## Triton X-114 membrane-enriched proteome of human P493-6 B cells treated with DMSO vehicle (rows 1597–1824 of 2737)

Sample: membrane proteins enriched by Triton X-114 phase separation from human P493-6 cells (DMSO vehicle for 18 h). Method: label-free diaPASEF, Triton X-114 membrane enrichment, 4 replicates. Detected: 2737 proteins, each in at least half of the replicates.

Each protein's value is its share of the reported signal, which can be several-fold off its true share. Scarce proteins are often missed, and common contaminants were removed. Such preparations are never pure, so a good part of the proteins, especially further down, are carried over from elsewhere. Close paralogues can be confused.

| gene name | name | abundance (ppm) | known location |
| --- | --- | --- | --- |
| SLC33A1 | Acetyl-coenzyme A transporter 1 | 61 | endoplasmic reticulum |
| IFIH1 | Interferon-induced helicase C domain-containing protein 1 | 61 | cytoplasm and nucleus |
| RUSF1 | RUS family member 1 | 60 | membrane |
| TRAM1 | Translocating chain-associated membrane protein 1 | 60 | endoplasmic reticulum |
| HLA-E | HLA class I histocompatibility antigen, alpha chain E | 60 | cell membrane and Golgi |
| C2CD2L | Phospholipid transfer protein C2CD2L | 60 | endoplasmic reticulum and cell membrane |
| CD99 | CD99 antigen | 60 | membrane |
| SYK | Tyrosine-protein kinase SYK | 60 | cell membrane and cytoplasm |
| FASTKD2 | FAST kinase domain-containing protein 2, mitochondrial | 60 | mitochondrion |
| ROMO1 | Reactive oxygen species modulator 1 | 60 | mitochondrion |
| DSTN | Destrin | 60 |  |
| ECHDC1 | Ethylmalonyl-CoA decarboxylase | 60 | cytoplasm and cytosol |
| CNOT10 | CCR4-NOT transcription complex subunit 10 | 60 | cytoplasm and nucleus |
| RHBDD1 | Rhomboid-related protein 4 | 60 | endoplasmic reticulum and mitochondrion |
| USP24 | Ubiquitin carboxyl-terminal hydrolase 24 | 60 |  |
| GEMIN5 | Gem-associated protein 5 | 60 | nucleus and nucleoplasm |
| LY75 | Lymphocyte antigen 75 | 60 | membrane |
| TTC9C | Tetratricopeptide repeat protein 9C | 60 |  |
| ELAVL1 | ELAV-like protein 1 | 60 | cytoplasm and nucleus |
| KMO | Kynurenine 3-monooxygenase | 59 | mitochondrion |
| COMMD3 | COMM domain-containing protein 3 | 59 | cytoplasm and nucleus |
| GRK6 | G protein-coupled receptor kinase 6 | 59 | membrane |
| GART | Trifunctional purine biosynthetic protein adenosine-3 | 59 |  |
| AGTRAP | Type-1 angiotensin II receptor-associated protein | 59 | endoplasmic reticulum and Golgi |
| EXOC3 | Exocyst complex component 3 | 59 | cytoplasm and perinuclear region |
| PPP2R2A | Serine/threonine-protein phosphatase 2A 55 kDa regulatory subunit B alpha isoform | 59 |  |
| ATP1A3 | Sodium/potassium-transporting ATPase subunit alpha-3 | 59 | cell membrane |
| CCDC90B | Coiled-coil domain-containing protein 90B, mitochondrial | 59 | mitochondrion |
| NUP62 | Nuclear pore glycoprotein p62 | 59 | nucleus and nuclear pore complex |
| EXOC4 | Exocyst complex component 4 | 59 | midbody and midbody ring |
| UBE2I | SUMO-conjugating enzyme UBC9 | 59 | nucleus and cytoplasm |
| HMGCS1 | Hydroxymethylglutaryl-CoA synthase, cytoplasmic | 59 | cytoplasm |
| GYG1 | Glycogenin-1 | 59 | cytoplasm and nucleus |
| SLC15A4 | Solute carrier family 15 member 4 | 58 | lysosome and endosome membrane |
| RANBP2 | E3 SUMO-protein ligase RanBP2 | 58 | nucleus and nuclear pore complex |
| STXBP2 | Syntaxin-binding protein 2 | 58 |  |
| THEM6 | Protein THEM6 | 58 | secreted |
| TMEM192 | Transmembrane protein 192 | 58 | lysosome and late endosome |
| PGD | 6-phosphogluconate dehydrogenase, decarboxylating | 58 | cytoplasm |
| DDX21 | Nucleolar RNA helicase 2 | 58 | nucleus and nucleolus |
| UBA5 | Ubiquitin-like modifier-activating enzyme 5 | 58 | cytoplasm and nucleus |
| AK3 | GTP:AMP phosphotransferase AK3, mitochondrial | 58 | mitochondrion |
| PTAFR | Platelet-activating factor receptor | 57 | cell membrane |
| OXCT1 | Succinyl-CoA:3-ketoacid coenzyme A transferase 1, mitochondrial | 57 | mitochondrion |
| DECR1 | 2,4-dienoyl-CoA reductase [(3E)-enoyl-CoA-producing], mitochondrial | 57 | mitochondrion |
| NDUFB4 | NADH dehydrogenase [ubiquinone] 1 beta subcomplex subunit 4 | 57 | mitochondrion |
| OGT | UDP-N-acetylglucosamine--peptide N-acetylglucosaminyltransferase 110 kDa subunit | 57 | nucleus and cytoplasm |
| TOMM40L | Mitochondrial import receptor subunit TOM40B | 57 | mitochondrion |
| ACAP1 | Arf-GAP with coiled-coil, ANK repeat and PH domain-containing protein 1 | 57 | recycling endosome membrane |
| MAIP1 | m-AAA protease-interacting protein 1, mitochondrial | 57 | mitochondrion |
| MAT2B | Methionine adenosyltransferase 2 subunit beta | 57 |  |
| RCN1 | Reticulocalbin-1 | 57 | endoplasmic reticulum |
| SLC29A2 | Equilibrative nucleoside transporter 2 | 57 | apical cell membrane and basolateral cell membrane |
| CIAO2B | Cytosolic iron-sulfur assembly component 2B | 57 | nucleus and cytoplasm |
| CARHSP1 | Calcium-regulated heat-stable protein 1 | 57 | cytoplasm and p-body |
| PMVK | Phosphomevalonate kinase | 57 | cytoplasm and cytosol |
| CLMN | Calmin | 57 | membrane |
| NAE1 | NEDD8-activating enzyme E1 regulatory subunit | 56 | cell membrane |
| VSIR | V-type immunoglobulin domain-containing suppressor of T-cell activation | 56 | cell membrane |
| TTC27 | Tetratricopeptide repeat protein 27 | 56 |  |
| HDAC1/HDAC2 | Histone deacetylase 1 | 56 | nucleus |
| MVK | Mevalonate kinase | 56 | cytoplasm and peroxisome |
| CSTB | Cystatin-B | 56 | cytoplasm and nucleus |
| ZDHHC7 | Palmitoyltransferase ZDHHC7 | 56 | Golgi |
| ANTXR2 | Anthrax toxin receptor 2 | 56 | cell membrane and endoplasmic reticulum |
| UBA2 | SUMO-activating enzyme subunit 2 | 56 | cytoplasm and nucleus |
| USP34 | Ubiquitin carboxyl-terminal hydrolase 34 | 56 |  |
| CARS1 | Cysteine--tRNA ligase, cytoplasmic | 56 | cytoplasm |
| TUSC2 | Tumor suppressor candidate 2 | 55 |  |
| TMEM177 | Transmembrane protein 177 | 55 | mitochondrion |
| PRPF19 | Pre-mRNA-processing factor 19 | 55 | nucleus and nucleoplasm |
| TMEM160 | Transmembrane protein 160 | 55 | mitochondrion |
| ANKRD44 | Serine/threonine-protein phosphatase 6 regulatory ankyrin repeat subunit B | 55 |  |
| TRIM59 | Tripartite motif-containing protein 59 | 55 | endoplasmic reticulum |
| MED24 | Mediator of RNA polymerase II transcription subunit 24 | 55 | nucleus |
| FKRP | Ribitol 5-phosphate transferase FKRP | 55 | Golgi and secreted |
| MTCH1 | Mitochondrial carrier homolog 1 | 55 | mitochondrion |
| CCDC127 | Coiled-coil domain-containing protein 127 | 55 |  |
| DOP1B | Protein DOP1B | 55 | early endosome membrane and Golgi |
| PRKCD | Protein kinase C delta type | 55 | cytoplasm and perinuclear region |
| SCFD2 | Sec1 family domain-containing protein 2 | 55 |  |
| ATIC | Bifunctional purine biosynthesis protein ATIC | 55 | cytoplasm and cytosol |
| PITPNM1 | Membrane-associated phosphatidylinositol transfer protein 1 | 55 | cytoplasm and Golgi |
| AIMP1 | Aminoacyl tRNA synthase complex-interacting multifunctional protein 1 | 55 | nucleus and cytoplasm |
| RFTN1 | Raftlin | 55 | cell membrane and cytoplasm |
| PLXNB2 | Plexin-B2 | 54 | cell membrane |
| LILRB1 | Leukocyte immunoglobulin-like receptor subfamily B member 1 | 54 | cell membrane and secreted |
| ARL15 | ADP-ribosylation factor-like protein 15 | 54 |  |
| SLC25A13 | Electrogenic aspartate/glutamate antiporter SLC25A13, mitochondrial | 54 | mitochondrion |
| FUCA1 | Tissue alpha-L-fucosidase | 54 | lysosome |
| EEF1E1 | Eukaryotic translation elongation factor 1 epsilon-1 | 54 | cytoplasm and cytosol |
| MDH2 | Malate dehydrogenase, mitochondrial | 54 | mitochondrion |
| RPRD2 | Regulation of nuclear pre-mRNA domain-containing protein 2 | 54 |  |
| LANCL1 | Glutathione S-transferase LANCL1 | 54 | cytoplasm and cell membrane |
| STX18 | Syntaxin-18 | 54 | endoplasmic reticulum and Golgi |
| BCL2L11 | Bcl-2-like protein 11 | 54 | endomembrane system and mitochondrion |
| INPPL1 | Phosphatidylinositol 3,4,5-trisphosphate 5-phosphatase 2 | 54 | cytoplasm and cytosol |
| TCIRG1 | V-type proton ATPase 116 kDa subunit a 3 | 54 | membrane |
| RFC5 | Replication factor C subunit 5 | 54 | nucleus |
| OSBPL2 | Oxysterol-binding protein-related protein 2 | 54 | cytoplasm and cytosol |
| DNAJA2 | DnaJ homolog subfamily A member 2 | 54 | membrane |
| STK24 | Serine/threonine-protein kinase 24 | 54 | cytoplasm and nucleus |
| ITM2C | Integral membrane protein 2C | 54 | lysosome and cell membrane |
| RPA3 | Replication protein A 14 kDa subunit | 54 | nucleus |
| LIN7C | Protein lin-7 homolog C | 53 | cell membrane and basolateral cell membrane |
| SF1 | Splicing factor 1 | 53 | nucleus |
| NASP | Nuclear autoantigenic sperm protein | 53 | cytoplasm and nucleus |
| ENO1 | Alpha-enolase | 53 | cytoplasm and cell membrane |
| H2AC11/H2AC7/H2AC20/… | Histone H2A type 1 | 53 | nucleus and chromosome |
| STAT5B | Signal transducer and activator of transcription 5B | 53 | cytoplasm and nucleus |
| TARS1 | Threonine--tRNA ligase 1, cytoplasmic | 53 | cytoplasm |
| TBC1D15 | TBC1 domain family member 15 | 53 | cytoplasm |
| USP19 | Ubiquitin carboxyl-terminal hydrolase 19 | 53 | endoplasmic reticulum |
| ERP44 | Endoplasmic reticulum resident protein 44 | 53 | endoplasmic reticulum |
| UBAC1 | Ubiquitin-associated domain-containing protein 1 | 53 | cytoplasm |
| NCAPG | Condensin complex subunit 3 | 53 | nucleus and cytoplasm |
| NSF | Vesicle-fusing ATPase | 53 | cytoplasm |
| BCAP29 | B-cell receptor-associated protein 29 | 53 | endoplasmic reticulum |
| TMEM167B | Protein kish-B | 53 | Golgi |
| MSI2 | RNA-binding protein Musashi homolog 2 | 53 | cytoplasm |
| ALG11 | GDP-Man:Man(3)GlcNAc(2)-PP-Dol alpha-1,2-mannosyltransferase | 53 | endoplasmic reticulum |
| DNAJC1 | DnaJ homolog subfamily C member 1 | 53 | endoplasmic reticulum and nucleus |
| TMEM104 | Transmembrane protein 104 | 53 | membrane |
| SC5D | Lathosterol oxidase | 53 | endoplasmic reticulum |
| TRAP1 | Heat shock protein 75 kDa, mitochondrial | 52 | mitochondrion |
| TDRD7 | Tudor domain-containing protein 7 | 52 | cytoplasm |
| PIP4P1 | Type 1 phosphatidylinositol 4,5-bisphosphate 4-phosphatase | 52 | late endosome membrane and lysosome |
| YIPF2 | Protein YIPF2 | 52 | Golgi and late endosome membrane |
| SLC25A12 | Electrogenic aspartate/glutamate antiporter SLC25A12, mitochondrial | 52 | mitochondrion |
| PSMG3 | Proteasome assembly chaperone 3 | 52 |  |
| PSMG4 | Proteasome assembly chaperone 4 | 52 |  |
| NPEPPS | Puromycin-sensitive aminopeptidase | 52 | cytoplasm and cytosol |
| CLN3 | Battenin | 52 | lysosome and late endosome |
| RBM14 | RNA-binding protein 14 | 52 | nucleus and nucleolus |
| PRKCB | Protein kinase C beta type | 52 | cytoplasm and nucleus |
| RPL28 | Large ribosomal subunit protein eL28 | 52 | cytoplasm |
| PCK2 | Phosphoenolpyruvate carboxykinase [GTP], mitochondrial | 52 | mitochondrion |
| TRAPPC1 | Trafficking protein particle complex subunit 1 | 52 | Golgi and endoplasmic reticulum |
| INPP5A | Inositol polyphosphate-5-phosphatase A | 52 | cell membrane and cell projection |
| USP28 | Ubiquitin carboxyl-terminal hydrolase 28 | 52 | nucleus and nucleoplasm |
| LILRB2/LILRB1 | Leukocyte immunoglobulin-like receptor subfamily B member 2 | 51 | cell membrane |
| HUWE1 | E3 ubiquitin-protein ligase HUWE1 | 51 | cytoplasm and nucleus |
| FNDC3A | Fibronectin type-III domain-containing protein 3A | 51 | Golgi |
| DCAF16 | DDB1- and CUL4-associated factor 16 | 51 | nucleus |
| DLGAP4 | Disks large-associated protein 4 | 51 | membrane |
| CTPS1 | CTP synthase 1 | 51 | cytoplasm and cytosol |
| UBE2Q1 | Ubiquitin-conjugating enzyme E2 Q1 | 51 | nucleus and cell projection |
| CNOT11 | CCR4-NOT transcription complex subunit 11 | 51 | cytoplasm and nucleus |
| FANCD2 | Fanconi anemia group D2 protein | 51 | nucleus |
| SPPL2A | Signal peptide peptidase-like 2A | 51 | late endosome membrane and lysosome |
| NDUFA12 | NADH dehydrogenase [ubiquinone] 1 alpha subcomplex subunit 12 | 51 | mitochondrion |
| BSDC1 | BSD domain-containing protein 1 | 51 |  |
| TGOLN2 | Trans-Golgi network integral membrane protein 2 | 51 | cell membrane and Golgi |
| INTS5 | Integrator complex subunit 5 | 51 | nucleus and cytoplasm |
| ARID1A | AT-rich interactive domain-containing protein 1A | 51 | nucleus |
| HINT3 | Adenosine 5'-monophosphoramidase HINT3 | 51 | cytoplasm and nucleus |
| KHDRBS1 | KH domain-containing, RNA-binding, signal transduction-associated protein 1 | 51 | nucleus and cytoplasm |
| FITM2 | Acyl-coenzyme A diphosphatase FITM2 | 51 | endoplasmic reticulum |
| GALE | UDP-glucose 4-epimerase | 50 |  |
| ARFRP1 | ADP-ribosylation factor-related protein 1 | 50 | Golgi |
| CSTF3 | Cleavage stimulation factor subunit 3 | 50 | nucleus |
| NADSYN1 | Glutamine-dependent NAD(+) synthetase | 50 |  |
| GABPA | GA-binding protein alpha chain | 50 | nucleus |
| ADH5 | Alcohol dehydrogenase class-3 | 50 | cytoplasm |
| NDUFA6 | NADH dehydrogenase [ubiquinone] 1 alpha subcomplex subunit 6 | 50 | mitochondrion |
| C6orf47 | Uncharacterized protein C6orf47 | 50 |  |
| TNFAIP8L2 | Tumor necrosis factor alpha-induced protein 8-like protein 2 | 50 | cytoplasm and nucleus |
| TIMM17A | Mitochondrial import inner membrane translocase subunit Tim17-A | 50 | mitochondrion |
| MDH1 | Malate dehydrogenase, cytoplasmic | 50 | cytoplasm and cytosol |
| FUS | RNA-binding protein FUS | 50 | nucleus |
| PRELID3B | PRELI domain containing protein 3B | 50 |  |
| ACBD5 | Acyl-CoA-binding domain-containing protein 5 | 50 | peroxisome |
| BCL2 | Apoptosis regulator Bcl-2 | 50 | mitochondrion and nucleus |
| ZWINT | Outer kinetochore KNL1 complex subunit ZWINT | 50 | nucleus and chromosome |
| SNX5 | Sorting nexin-5 | 50 | endosome and early endosome |
| ALCAM | CD166 antigen | 50 | cell membrane and cell projection |
| ABHD4 | (Lyso)-N-acylphosphatidylethanolamine lipase | 50 |  |
| NAPG | Gamma-soluble NSF attachment protein | 50 | membrane and Golgi |
| RAB30 | Ras-related protein Rab-30 | 49 | membrane and Golgi |
| GPS1 | COP9 signalosome complex subunit 1 | 49 | cytoplasm and nucleus |
| GPD1L | Glycerol-3-phosphate dehydrogenase 1-like protein | 49 | cytoplasm |
| ATP11A | Phospholipid-transporting ATPase IH | 49 | cell membrane and early endosome |
| ACP2 | Lysosomal acid phosphatase | 49 | lysosome |
| SUCLG1 | Succinate--CoA ligase [ADP/GDP-forming] subunit alpha, mitochondrial | 49 | mitochondrion |
| SLC6A6 | Sodium- and chloride-dependent taurine transporter | 49 | cell membrane |
| PRIM1 | DNA primase small subunit | 49 |  |
| NUP85 | Nuclear pore complex protein Nup85 | 49 | nucleus and nuclear pore complex |
| RPL32 | Large ribosomal subunit protein eL32 | 49 | cytoplasm |
| RPS11 | Small ribosomal subunit protein uS17 | 49 | cytoplasm and nucleus |
| FCRL2 | Fc receptor-like protein 2 | 49 | cell membrane |
| KDELR1 | ER lumen protein-retaining receptor 1 | 49 | Golgi and cytoplasmic vesicle |
| AUP1 | Lipid droplet-regulating VLDL assembly factor AUP1 | 49 | endoplasmic reticulum and lipid droplet |
| CORO7 | Coronin-7 | 49 | Golgi and cytoplasmic vesicle |
| CHST10 | Carbohydrate sulfotransferase 10 | 49 | Golgi |
| GPAT4 | Glycerol-3-phosphate acyltransferase 4 | 49 | endoplasmic reticulum |
| PSMD4 | 26S proteasome non-ATPase regulatory subunit 4 | 49 |  |
| FAS | Tumor necrosis factor receptor superfamily member 6 | 49 | cell membrane and membrane raft |
| DAPP1 | Dual adapter for phosphotyrosine and 3-phosphotyrosine and 3-phosphoinositide | 49 | cytoplasm and membrane |
| WDR36 | WD repeat-containing protein 36 | 49 | nucleus and nucleolus |
| DIS3 | Exosome complex exonuclease RRP44 | 49 | cytoplasm and nucleus |
| PDCD4 | Programmed cell death protein 4 | 49 | nucleus and cytoplasm |
| MAP2K2 | Dual specificity mitogen-activated protein kinase kinase 2 | 49 | cytoplasm and membrane |
| ALDH3A2 | Aldehyde dehydrogenase family 3 member A2 | 49 | microsome membrane and endoplasmic reticulum |
| FERMT3 | Fermitin family homolog 3 | 49 | cell projection and podosome |
| DNAJA3 | DnaJ homolog subfamily A member 3, mitochondrial | 48 | mitochondrion and cytoplasm |
| MAPRE1 | Microtubule-associated protein RP/EB family member 1 | 48 | cytoplasm and cytoskeleton |
| MED27 | Mediator of RNA polymerase II transcription subunit 27 | 48 | nucleus |
| SLAMF7 | SLAM family member 7 | 48 | membrane |
| FCRL5 | Fc receptor-like protein 5 | 48 | cell membrane |
| PTPRC | Receptor-type tyrosine-protein phosphatase C | 48 | cell membrane and membrane raft |
| SLC25A20 | Mitochondrial carnitine/acylcarnitine carrier protein | 48 | mitochondrion |
| SCYL3 | Protein-associating with the carboxyl-terminal domain of ezrin | 48 | cytoplasm and Golgi |
| SLC27A4 | Long-chain fatty acid transport protein 4 | 48 | endoplasmic reticulum |
| OSTF1 | Osteoclast-stimulating factor 1 | 48 | cytoplasm |
| GBP1 | Guanylate-binding protein 1 | 48 | cytoplasmic vesicle membrane and Golgi |
| DPY19L3 | Protein C-mannosyl-transferase DPY19L3 | 48 | endoplasmic reticulum |
| LZTFL1 | Leucine zipper transcription factor-like protein 1 | 48 | cytoplasm |
| GSTZ1 | Maleylacetoacetate isomerase | 48 | cytoplasm |
| AP2M1 | AP-2 complex subunit mu | 48 | cell membrane and membrane |
| HACD4 | Very-long-chain (3R)-3-hydroxyacyl-CoA dehydratase 4 | 48 | endoplasmic reticulum |
| CCS | Copper chaperone for superoxide dismutase | 47 | cytoplasm |
| LMF2 | Lipase maturation factor 2 | 47 | endoplasmic reticulum |
| RTN2 | Reticulon-2 | 47 | endoplasmic reticulum and sarcoplasmic reticulum membrane |
| NFKB2 | Nuclear factor NF-kappa-B p100 subunit | 47 | nucleus and cytoplasm |
| RPL21 | Large ribosomal subunit protein eL21 | 47 | cytoplasm and cytosol |
| PIEZO1 | Piezo-type mechanosensitive ion channel component 1 | 47 | endoplasmic reticulum and cell membrane |
| SPC25 | Kinetochore protein Spc25 | 47 | nucleus and chromosome |
| GLT8D1 | Glycosyltransferase 8 domain-containing protein 1 | 47 | membrane |